# Acetyl-CoA carboxylase___(1 of 1) K01962 - acetyl-CoA carboxylase carboxyl transferase subunit alpha (accA) (ACC1) in Chlamydomonas reinhardtii

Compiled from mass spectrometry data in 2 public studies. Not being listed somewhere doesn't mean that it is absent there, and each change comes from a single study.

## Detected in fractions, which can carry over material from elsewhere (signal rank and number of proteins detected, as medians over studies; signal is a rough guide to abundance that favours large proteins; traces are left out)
chloroplasts, low-density membrane | no. 47 of 210 (1 study)

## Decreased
Chlamydomonas reinhardtii cells grown photoautotrophically in TP medium (strains CC-124, CC-125 and CC-4375 IFT46::YFP); high light for 24 h vs normal light: 1.9× (n=12)

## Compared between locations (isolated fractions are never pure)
chloroplast membrane fractions from Chlamydomonas reinhardtii cells; low-density membrane vs thylakoid membrane: 33× higher (n=2)